ABCB1, ATP-dependent translocase ABCB1 in Homo sapiens

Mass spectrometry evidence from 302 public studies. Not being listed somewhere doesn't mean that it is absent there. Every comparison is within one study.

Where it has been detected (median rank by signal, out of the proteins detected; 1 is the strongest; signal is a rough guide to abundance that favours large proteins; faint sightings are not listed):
- 3D intestinal model | no. 48 of 1100 (1 study)
- pheochromocytoma cells | no. 91 of 3600 (1 study)
- 3D intestinal model (Homo sapiens with Entamoeba histolytica) | no. 77 of 1200 (1 study)
- SW1463 cells | no. 240 of 8600 (1 study)
- LS1034 cells | no. 310 of 7900 (1 study)
- bile | no. 230 of 2000 (2 studies, 140 to 320)
- proximal tubular epithelial cells | no. 420 of 6400 (1 study)
- kidney tubulointerstitium | no. 550 of 6800 (1 study)
- adrenal gland | no. 560 of 6300 (3 studies, 550 to 960)
- intestinal organoid monolayers (Homo sapiens with microbial community) | no. 660 of 6300 (1 study)
- breast cell lines | no. 440 of 2300 (1 study)
- Caco-2 cells (Homo sapiens with Severe acute respiratory syndrome coronavirus 2) | no. 640 of 5100 (4 studies, 270 to 2500)
- terminal ileum | no. 380 of 1500 (1 study)
- Caco-2 cells | no. 710 of 5200 (5 studies, 550 to 3200)
- C3A cells | no. 620 of 3400 (1 study)
- CHME3 cells | no. 650 of 3800 (1 study)
- KG-1a cells | no. 840 of 6000 (1 study)
- OV81.2 cells | no. 1000 of 7200 (1 study)
- liver spheroids | no. 760 of 3700 (2 studies, 550 to 980)
- kidney tubules | no. 890 of 5000 (1 study)
- ileum | no. 780 of 3500 (1 study)
- intestine | no. 690 of 2600 (1 study)
- SH-SY5Y cells | no. 1200 of 7100 (13 studies, middle half 690 to 1700)
- Huh7 cells (Homo sapiens with MERS coronavirus) | no. 1200 of 6900 (1 study)
- urine | no. 590 of 1700 (6 studies, 350 to 740)
- kidney cortex | no. 980 of 4600 (2 studies, 540 to 1400)
- LS174T cells | no. 860 of 3500 (1 study)
- SW480 cells | no. 1400 of 7900 (3 studies, 1300 to 5400)
- A-498 cells | no. 1400 of 7400 (1 study)
- GP2d cells | no. 1300 of 6200 (1 study)
- differentiated SH-SY5Y cells | no. 620 of 1300 (1 study)
- Huh7 cells | no. 1500 of 7900 (6 studies, 1300 to 3500)
- pancreatic neuroendocrine neoplasm | no. 1500 of 7000 (1 study)
- Huh-7 Lunet cells | no. 960 of 2700 (1 study)
- BE(2)-C cells | no. 1400 of 5400 (2 studies, 1100 to 1600)
- Huh7 cells (Homo sapiens with SARS coronavirus) | no. 1500 of 6500 (1 study)
- ileal surface epithelium | no. 610 of 1100 (1 study)
- MAST109 cells | no. 1800 of 8700 (1 study)
- Calu-3 cells | no. 1600 of 7400 (1 study)
- prefrontal cortex | no. 1800 of 8500 (1 study)
- meningioma | no. 920 of 2100 (1 study)
- HCT-15 cells | no. 1500 of 5900 (2 studies, 540 to 2500)
- kidney tubular epithelial cells | no. 1900 of 9200 (1 study)
- DLD-1 cells | no. 1800 of 6600 (5 studies, 360 to 3400)
- adrenal medulla | no. 1100 of 2400 (1 study)
- HepG2 cells | no. 1800 of 6200 (19 studies, middle half 1300 to 2700)
- kidney | no. 1400 of 3900 (5 studies, 580 to 1700)
- TT cells | no. 2100 of 8100 (1 study)
- RCC4 cells | no. 1900 of 6300 (1 study)
- podocytes | no. 1300 of 2900 (1 study)
- HCCLM3 cells | no. 1800 of 5800 (1 study)
- SK-N-BE(2)-C cells | no. 1700 of 4700 (1 study)
- HepAD38 cells | no. 1700 of 4400 (1 study)
- Calu-3 cells (Homo sapiens with Severe acute respiratory syndrome coronavirus 2) | no. 2200 of 7400 (2 studies, 1600 to 2800)
- HepaRG cells | no. 1200 of 2300 (2 studies)
- HEL92.1.7 cells | no. 2000 of 5800 (1 study)
- renal proximal tubular epithelial cells (Homo sapiens with BK polyomavirus) | no. 2200 of 7500 (1 study)
- Huh7 cells (Homo sapiens with Severe acute respiratory syndrome coronavirus 2) | no. 2300 of 7600 (1 study)
- VL-17A cells | no. 2000 of 6100 (1 study)
- renal proximal tubular epithelial cells | no. 2400 of 7500 (1 study)
- ovarian carcinoma | no. 1800 of 4400 (1 study)
- monocyte-derived macrophages | no. 2200 of 6300 (2 studies, 1100 to 3400)
- colon goblet cells | no. 2300 of 6800 (1 study)
- SW620 cells | no. 2500 of 7900 (1 study)
- Huh1 cells | no. 2200 of 5900 (2 studies, 410 to 4000)
- primary hepatocytes | no. 2100 of 5400 (2 studies, 1800 to 2400)
- hepatocytes | no. 1800 of 3800 (6 studies, 1200 to 2700)
- jejunal enterocytes | no. 2300 of 6200 (1 study)
- bile duct | no. 2000 of 4600 (1 study)
- SK-N-BE(2) cells | no. 2600 of 7600 (1 study)
- hepatocyte spheroids | no. 1700 of 3200 (3 studies, 1500 to 1800)
- liver | no. 2100 of 4900 (15 studies, middle half 1900 to 2700)
- RC-K8 cells | no. 2800 of 7800 (1 study)
- colon organoids | no. 2400 of 5400 (2 studies, 1300 to 3500)
- SW480 and SW620 cells | no. 2000 of 3700 (1 study)
- pancreas | no. 2600 of 6200 (1 study)
- Ewing sarcoma cells | no. 2800 of 7300 (1 study)
- CD34+ hematopoietic stem/progenitor cells | no. 2800 of 7000 (1 study)
- olfactory bulb | no. 2000 of 3300 (1 study)
- Flp-In T-REx 293 cells | no. 3100 of 8300 (1 study)
- SET-2 cells | no. 2700 of 5900 (1 study)
- jejunal mucosa | no. 2800 of 6400 (1 study)
- HEL cells | no. 2600 of 5500 (1 study)
- white matter | no. 2900 of 6900 (1 study)
- skin-derived mast cells | no. 2300 of 4100 (1 study)
- hippocampus | no. 2600 of 5300 (1 study)
- LS180 cells | no. 3700 of 11000 (1 study)
- colon | no. 2800 of 5600 (2 studies, 910 to 4600)
- HEK293 cells | no. 3200 of 7200 (24 studies, middle half 2100 to 3600)
- A1847 cells | no. 2500 of 4400 (1 study)
- SNU-423 cells | no. 3100 of 6600 (1 study)
- transplanted colon organoids | no. 3100 of 6700 (1 study)
- Hep3B2.1-7 cells | no. 3100 of 6600 (1 study)
- cerebral cortex | no. 3000 of 6100 (2 studies, 2700 to 3300)
- T cells | no. 2600 of 4400 (1 study)
- Mast97 cells | no. 3700 of 8700 (1 study)
- 293T cells | no. 3500 of 7600 (1 study)
- Ramos cells | no. 3300 of 6600 (3 studies, 3000 to 3300)
- H4 cells | no. 2900 of 5100 (1 study)
- 293T cells (Homo sapiens with Severe acute respiratory syndrome coronavirus 2) | no. 3600 of 7600 (1 study)
- ME-1 cells | no. 3100 of 5800 (1 study)
- pancreatic islets | no. 3200 of 5800 (2 studies, 2800 to 3600)
- OV231 cells | no. 3600 of 7200 (1 study)
- U2OS cells | no. 3800 of 8300 (4 studies, 2200 to 5600)
- T-REx-293 cells | no. 3600 of 7100 (2 studies, 2500 to 4600)
- OVCAR-3 cells | no. 3600 of 7300 (1 study)
- A549-hACE2 cells (Homo sapiens with Severe acute respiratory syndrome coronavirus 2) | no. 3500 of 6700 (1 study)
- 1321N1 cells | no. 4400 of 11000 (1 study)
- MOLM-13 cells | no. 2600 of 3800 (1 study)
- CA1 region of hippocampus | no. 3100 of 5300 (1 study)
- metastatic pancreatic ductal adenocarcinoma tumor | no. 3600 of 7000 (1 study)
- THP-1 macrophages | no. 3000 of 4900 (3 studies, 2600 to 3200)
- HMC3 cells | no. 3900 of 8100 (2 studies, 3600 to 4200)
- K029A cells | no. 3500 of 6600 (1 study)
- HAP1 cells | no. 3700 of 7200 (4 studies, 1700 to 4600)
- intestinal epithelial cell monolayers | no. 3300 of 5500 (1 study)
- A549-hACE2 cells | no. 3600 of 6700 (1 study)
- Flp-In 293 cells | no. 3900 of 7700 (1 study)
- high-grade glioma | no. 3100 of 4600 (1 study)
- A375 cells | no. 4400 of 9000 (1 study)
- pancreatic tumor | no. 4100 of 7600 (1 study)
- skin tumor | no. 3800 of 6500 (1 study)
- KCNR cells | no. 4500 of 8700 (1 study)
- HEK293T cells | no. 4100 of 7300 (10 studies, middle half 3700 to 4400)
- CD4+ T cells | no. 4200 of 7700 (1 study)
- mesangial cells | no. 4000 of 6800 (1 study)
- LPS141 cells | no. 4500 of 8200 (1 study)
- mobilized peripheral blood CD34+ cells | no. 4500 of 8300 (1 study)
- substantia nigra | no. 3600 of 5200 (1 study)
- temporal cortex | no. 3700 of 5300 (1 study)
- HEK293 Flp-In cells | no. 4700 of 8400 (1 study)
- peripheral blood mononuclear cells | no. 4000 of 5900 (1 study)
- Ishikawa cells | no. 4400 of 6800 (1 study)
- HCT116 cells | no. 5300 of 9900 (2 studies, 4600 to 5900)
- HFFF-TERT fibroblasts (Homo sapiens with Human betaherpesvirus 5) | no. 4700 of 7800 (1 study)
- MDA-MB-468 cells | no. 5600 of 11000 (1 study)
- mammary xenograft tumor (Homo sapiens with Mus musculus) | no. 5000 of 8100 (1 study)
- liver metastasis | no. 4700 of 7000 (1 study)
- colorectal tumor | no. 5700 of 10000 (1 study)
- medulloblastoma | no. 5300 of 8200 (1 study)
- medulloblastoma tumor | no. 5300 of 8300 (1 study)
- SK-MEL-147 cells | no. 5300 of 8000 (1 study)
- SEM cells | no. 5700 of 8100 (1 study)
- SK-MEL-28 cells | no. 6500 of 11000 (1 study)

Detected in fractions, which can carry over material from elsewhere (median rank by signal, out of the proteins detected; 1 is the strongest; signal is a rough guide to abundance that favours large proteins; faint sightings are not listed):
- SH-SY5Y cells, cell surface | no. 9 of 2300 (1 study)
- cerebral cortex, microvessels | no. 140 of 6100 (1 study)
- SK-N-BE(2)-C cells, plasma membrane | no. 150 of 4900 (1 study)
- SH-SY5Y cells, mitochondria | no. 120 of 3000 (1 study)
- brain microvessels, microvessels | no. 110 of 1600 (1 study)
- B cells, cell surface | no. 56 of 380 (1 study)
- B cells, cell surface (Homo sapiens with Human gammaherpesvirus 4) | no. 68 of 410 (1 study)
- plasma cells, cell surface | no. 200 of 3500 (1 study)
- urine, extracellular vesicles | no. 140 of 1300 (10 studies, middle half 61 to 370)
- NB-EBC1 cells, plasma membrane | no. 310 of 5000 (1 study)
- IMR-5 cells, plasma membrane | no. 400 of 4500 (1 study)
- SH-SY5Y cells, plasma membrane | no. 420 of 4600 (1 study)
- THP-1 cells, cell surface | no. 160 of 540 (1 study)
- neuroblastoma xenograft, plasma membrane | no. 460 of 4400 (1 study)
- MIHA cells, extracellular vesicles | no. 290 of 1800 (1 study)
- NBL-S cells, plasma membrane | no. 480 of 4800 (1 study)
- Caco-2 cells, membranes | no. 380 of 2600 (1 study)
- HaCaT cells, cell surface | no. 250 of 1100 (1 study)
- white matter, extracellular vesicles | no. 470 of 3500 (1 study)
- AMO-1 cells, cell surface | no. 440 of 2800 (2 studies, 240 to 640)
- prefrontal cortex, large extracellular vesicles | no. 270 of 1100 (1 study)
- HEK293T cells, lysosomes | no. 460 of 2700 (1 study)
- HepG2 cells, mitochondria | no. 400 of 1700 (1 study)
- OVCAR-8 cells, cell surface | no. 370 of 1300 (1 study)
- HIPEC cells, extracellular vesicles | no. 570 of 2200 (1 study)
- amniotic fluid, extracellular vesicles | no. 800 of 3400 (1 study)
- HIPEC cells, extracellular vesicles (Homo sapiens with Human betaherpesvirus 5) | no. 660 of 2300 (1 study)
- HEK293T cells, extracellular vesicles | no. 910 of 3400 (2 studies, 590 to 1200)
- Huh7 cells, cytoplasm | no. 1500 of 5700 (1 study)

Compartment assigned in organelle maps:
- plasma membrane | U2OS cells, U251 cells
- cytosol, including cytoskeleton | HCC827 cells

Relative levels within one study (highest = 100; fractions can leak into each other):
- biliary tract cancer cell lines 100, kidney cancer cell lines 24, liver cancer cell lines 18, large intestine cancer cell lines 12, down to prostate cancer cell lines 4
- CAL-51 cells 100, HCC1143 cells 20, HCC1419 cells 14, HCC38 cells 14, down to SUM149PT cells 10
- hepatocytes 100, Kupffer cells 24, hepatic stellate cells 2
- KG-1a cells 100, HEL92.1.7 cells 30, SET-2 cells 18, ME-1 cells 12, down to SIG-M5 cells 1
- HAL-01 cells 100, CCRF-CEM cells 51, MOLT-14 cells 29, CCRF-SB cells 22, down to CCRF-HSB-2 cells 5
- TT cells 100, KYSE-270 cells 1
- Caco-2 cells membranes 100
- PH5CH hepatocytes 100, HepG2 cells 46, Huh7 cells 36, Hep3B cells 28, down to PLC/PRF/5 cells 2
- PH5CH cells 100, PH5CH-LTm cells 68, PH5CM-LTb1 cells 49, HepG2 cells 46, down to PLC/PRF/5 cells 2
- MOLM-16 cells 100, K562 cells 10
- fractions of HEK293T cells: REEP5-positive ER membrane vesicles 100, microsomes 49, whole 14
- fractions of MDA-MB-231 cells: large extracellular vesicles 100, motile vesicles 44, small extracellular vesicles 8

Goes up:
- human A1847 ovarian cancer cells; dBET6-resistant vs parental: 6.4× (n=4)
- human A1847 ovarian cancer cells; thalidomide-degrader-resistant vs parental: 3.4× (n=4)
- human ASC/TERT1 adipose-derived mesenchymal stem cells carrying an empty vector; osteogenic induction for 14 days vs growth medium (day 0), mock control cells: quantified only in mock day 14 (n=3)
- human CD4+ T cells infected in vitro with wild-type HIV-1; tazemetostat vs DMSO, wild-type HIV-1 infection: 2.6× (n=6)
- differentiated epithelial cells of human colon organoids grown in vitro vs stem cells of human colon organoids grown in vitro; differentiated cells vs stem cells: 2.2× (n=3)
- human HCC827 lung adenocarcinoma cells; gefitinib-resistant HCC827/GR vs parental HCC827: quantified only in GR resistant (n=3)
- human HCT116 colorectal cancer cells; BRG1 knockout after 8 months vs early time point: 1.9× (n=2)
- human HEK293 Flp-In T-REx cells with tetracycline-induced KRAS-APEX2 fusion; KRAS G13D vs wild-type KRAS expression: 1.5× (n=3)
- human HEK293 cells; SDHA knockout vs control: 1.6× (n=3)
- human HEK293 wild-type cells; hypoxia (1% O2, 1 week) vs normoxia (21% O2): 1.8× (n=3)
- H9 human embryonic stem cells differentiating into induced neurons by NGN2 induction; day 1 vs day 0 of neuronal differentiation: 3.2× (n=2)
- H9 human embryonic stem cells differentiating into induced neurons by NGN2 induction; day 2 vs day 0 of neuronal differentiation: 3.4× (n=2)
- H9 human embryonic stem cells differentiating into induced neurons by NGN2 induction; day 4 vs day 0 of neuronal differentiation: 2.7× (n=2)
- H9 human embryonic stem cells differentiating into induced neurons by NGN2 induction; day 6 vs day 0 of neuronal differentiation: 2.4× (n=2); this study has 3 more such comparisons
- human jejunal enteroids derived from adult stem cells; basal-out suspension culture vs Matrigel culture, both in differentiation medium for 6 days: 44× (n=4)
- human jejunal enteroids derived from adult stem cells; apical-out suspension culture vs Matrigel culture, both in differentiation medium for 6 days: 60× (n=4)
- human JMSU1 bladder cancer cells; erdafitinib-resistant vs parental: 2× (n=3)
- human K562 chronic myeloid leukemia cells and their imatinib-resistant derivative ImR; imatinib-resistant ImR vs parental K562, both drug-free: 3.5× (n=4)
- cell surface glycoproteins captured from human L363 multiple myeloma cells; carfilzomib-resistant vs parental: 23000× (n=2)
- RIPA-insoluble protein fraction of human liver tissue; severe alcohol-related hepatitis vs alcohol-related cirrhosis: 2.2× (n=11)
- human NCI-H1944 lung adenocarcinoma cells; IFN-γ (24 h) vs no IFN-γ, both with negative control siRNA: 1.5× (n=3)
- human NCI-H1944 lung adenocarcinoma cells; IFN-γ (48 h) vs no IFN-γ, both with negative control siRNA: 1.5× (n=3)
- human NCI-H1944 lung adenocarcinoma cells; IFN-γ (24 h) vs no IFN-γ, both with PTP4A1 siRNA: 1.3× (n=3)
- human NCI-H1944 lung adenocarcinoma cells; IFN-γ (48 h) vs no IFN-γ, both with PTP4A1 siRNA: 1.4× (n=3)
- human SH-SY5Y neuroblastoma cells; retinoic acid (7 days) vs vehicle: 4.7× (n=3)
- human SH-SY5Y neuroblastoma cells; retinoic acid in 10% FBS for 6 days vs undifferentiated: 3.6× (n=3)
- human SH-SY5Y neuroblastoma cells; retinoic acid then retinoic acid plus TPA in 10% FBS for 6 days vs undifferentiated: 2.7× (n=3)
- human SH-SY5Y neuroblastoma cells; retinoic acid in 3% FBS for 6 days vs undifferentiated: 3.6× (n=3)
- human SH-SY5Y neuroblastoma cells; retinoic acid then retinoic acid plus TPA in 3% FBS for 6 days vs undifferentiated: 2.5× (n=3)
- human SH-SY5Y neuroblastoma cells; differentiation for 10 days vs undifferentiated, wild type: 3.1× (n=3)
- human SUM159 breast cancer cells; MZ1-resistant vs parental: 22× (n=4)
- human U-2 OS osteosarcoma cells; CPSF6 knockdown vs non-silencing control, both at 37 °C: 4.3× (n=4)
- human U-2 OS osteosarcoma cells; CPSF6 knockdown vs non-silencing control, both at 32 °C: 1.9× (n=4)
- human U-2 OS osteosarcoma cells; CPSF6 knockdown vs non-silencing control, both at 39 °C: 3.9× (n=4)
- human U2OS cells; EL133 vs DMSO: 1.9× (n=4)
- human U2OS cells; Bardoxolone vs DMSO: 1.7× (n=4)

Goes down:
- adrenal gland tissue from children; adrenocortical tumour vs normal adrenal tissue: 2× (n=32)
- primary B cells isolated from human peripheral blood and cultured; EBV infection (2 days) vs uninfected: 1.6× (n=3)
- primary B cells isolated from human peripheral blood and cultured; EBV infection (4 days) vs uninfected: 3.1× (n=3)
- primary B cells isolated from human peripheral blood and cultured; EBV infection (7 days) vs uninfected: 3.3× (n=3)
- primary B cells isolated from human peripheral blood and cultured; EBV infection (14 days) vs uninfected: 3.7× (n=3)
- primary B cells isolated from human peripheral blood and cultured; EBV infection (28 days) vs uninfected: 4.6× (n=3)
- surgically resected breast tissue from patients with triple-negative breast cancer; triple-negative breast tumor vs matched adjacent non-tumor tissue: 6.7× (n=9)
- human C3A hepatocellular carcinoma cells; 3D culture vs 2D culture: 2× (n=3)
- extracellular vesicles isolated from the interstitium of human colon tissue; colon tumour vs non-tumour mucosa: 2× (n=10)
- colon tissue from colorectal cancer patients; colorectal cancer tumor vs adjacent normal tissue: 2× (n=45)
- cultured human cells (FamB set); Torin vs DMSO: 1.3× (n=4)
- human HCCLM3 hepatocellular carcinoma cells; TGFB1 (10 ng/mL, 48 h) vs untreated: quantified only in untreated (n=3)
- human Flp-In T-REx HEK293 cells inducibly expressing V5-FLAG-tagged GCase or empty vector; L444P GCase overexpression vs empty vector: 1.4× (n=2)
- human HEK293T cells; abasic-modified miR-34a vs negative control siRNA: 1.3× (n=5)
- lysosomes purified from human HEK293T cells; LYSET knockout vs wild type: 5.6× (n=3)
- human HEK293T cells; MARCHF6 knockout vs non-targeting control: 1.5× (n=3)
- ileal biopsies from patients with Crohn's disease; ulcer edge vs paired non-involved tissue: 2.4× (n=8)
- intestinal biopsies (ileum or colon) from newly diagnosed, treatment-naive patients and healthy controls; Crohn's disease vs healthy control: 4.2× (n=67)
- human imatinib-resistant ImR K562 cells transduced with shRNA; LIN28A shRNA knockdown vs scrambled shRNA: 1.6× (n=3)
- early-stage non-small cell lung cancer tumours; large cell carcinoma vs adenocarcinoma: 1.3× (n=22)
- IL-2 expanded human MAIT cells isolated from blood and cultured; stimulation (anti-CD3/CD28, IL-12, IL-18, 18 h) vs IL-2 only: 1.5× (n=4)
- primary human hepatocytes in culture; diclofenac (6 h) vs untreated: 1.5× (n=3)
- human SW620 colorectal adenocarcinoma cells vs human SW480 colorectal adenocarcinoma cells; SW620 vs SW480 cells: 2.7× (n=3)
- human U-2 OS osteosarcoma cells; 32 °C vs 37 °C in CPSF6 knockdown cells: 2.1× (n=4)
- human UM-Chor1 chordoma cells expressing Cas9; TBXT-inhibiting DARPin D4 vs control DARPin E3_5, both with non-targeting sgRNA: 2.2× (n=3)
- human UM-Chor1 chordoma cells expressing Cas9; TBXT-inhibiting DARPin D4 vs control DARPin E3_5, both with IGFBP3 knockout: 2× (n=3)
- urine of people in living kidney transplantation; recipients 4 weeks after transplantation vs donors before transplantation: 1.9× (n=23)
- urine of people in living kidney transplantation; recipients 1 year after transplantation vs donors before transplantation: 2.3× (n=4)
- tissue-engineered human veins; reconditioning with whole blood vs decellularized: 1.4× (n=15)

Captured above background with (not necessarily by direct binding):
- anti-HA pull-downs from human HEK293 cells; wild-type HA-N-MYC pull-down vs control pull-down: 3.2× (n=2)
- streptavidin pull-downs of APEX2-biotinylated proteins from human HEK293 Flp-In cells; DOR-APEX2 pull-down vs cytoplasmic GFP-APEX2 pull-down, both with non-targeting siRNA: 3.1× (n=3)
- Strep-Tactin pull-downs from human HEK293 cells with doxycycline-induced tagged protein expression; SLC12A6 pull-down vs GFP-SH control pull-down: quantified only in SLC12A6 bait (n=2)
- lysosome immunoprecipitations from human 293T cells expressing tagged TMEM192; TMEM192-3xHA vs TMEM192-2xFLAG IP, in TECPR2 mutant cells: 2.4× (n=4)
- cell surface of human 293T cells; biotinylated glycoproteins vs non-biotinylated background, parental cells: 200× (n=4)
- cell surface of human 293T cells; biotinylated glycoproteins vs non-biotinylated background, TECPR2 mutant cells: 260× (n=4)
- anti-FLAG pull-downs from human HEK293T cells; FLAG-USP19 pull-down vs FLAG-MXRA8 pull-down: 2.3× (n=4)
- anti-FLAG pull-downs from human HEK293T cells transiently transfected with 3xFLAG-TMEM106B; wild-type FLAG-TMEM106B pull-down vs negative control: 3.2× (n=3)
- anti-FLAG pull-downs from human HEK293T cells transiently transfected with 3xFLAG-TMEM106B; FLAG-TMEM106B K3A/K14A pull-down vs negative control: 4.2× (n=3)
- anti-FLAG pull-downs from human HEK293T cells transiently transfected with 3xFLAG-TMEM106B; FLAG-TMEM106B C61S/C64S pull-down vs negative control: 3.1× (n=3)
- streptavidin pull-downs of biotinylated proteins from human HEK293 T-REx cells expressing miniTurboID-V5; PRICKLE2 miniTurboID vs miniTurboID alone: 3.5× (n=5)
- streptavidin-enriched proteins from human SJSA-1 cells photo-crosslinked with clickable probes; probe 1 vs Navtemadlin alone without probe: quantified only in Probe 1 (n=4)
- streptavidin-enriched proteins from human SJSA-1 cells photo-crosslinked with clickable probes; probe 2 vs Navtemadlin alone without probe: quantified only in Probe 2 (n=4)
- biotin-azide Neutravidin pull-downs of photo-crosslinked probe-labelled proteins from human SJSA-1 cells; OP-1 probe (10 µM) vs null probe (20 µM): quantified only in OP-1 probe (n=4)
- streptavidin-type (NeutrAvidin) enrichment of probe-labelled proteins from human SJSA-1 cells; OB-b3 probe vs parent compound OB-b alone: quantified only in probe (n=4)
- biotin-neutravidin enrichments of photo-crosslinked, clicked proteins from human SJSA-1 osteosarcoma cells; probe PP-2 vs parent compound without probe: quantified only in probe (n=4)

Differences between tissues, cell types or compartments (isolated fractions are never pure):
- FACS-sorted T cell populations from peripheral blood of healthy adult volunteers; MAIT cells vs non-MAIT CD8+ T cells: 8.9× higher (n=3)
- Homo sapiens CD4+ T cells; membrane/organelle fraction vs cytosol, resting cells: 3.5× higher (n=3)
- cortical brain tissue of healthy adult humans; isolated cerebral vessels vs bulk cortical tissue: 63× higher (n=4)
- Homo sapiens; immortalized HCMEC/D3 cells vs primary HBMVEC: 7.7× higher (n=3)
- Homo sapiens; hepatic stellate cells vs hepatocytes: 41× lower (n=3)
- Homo sapiens; HepG2 cells vs PH5CH hepatocytes: 2.1× lower (n=3)
- Homo sapiens; HLE cells vs PH5CH hepatocytes: 29× lower (n=3)
- Homo sapiens; hiPS cells vs HEK293 cells, both carrying inducible KRAB-dCas9: 6.8× lower (n=3)
- Homo sapiens; liver sinusoidal endothelial cells vs hepatocytes: quantified only in Hepatocytes (n=3)
- Homo sapiens; islets vs exocrine tissue, non-pregnant: 1.8× higher (n=6)
- Homo sapiens prefrontal cortex; large EVs vs small EVs, both from non-demented controls: 6.4× higher (n=3, technical repeats)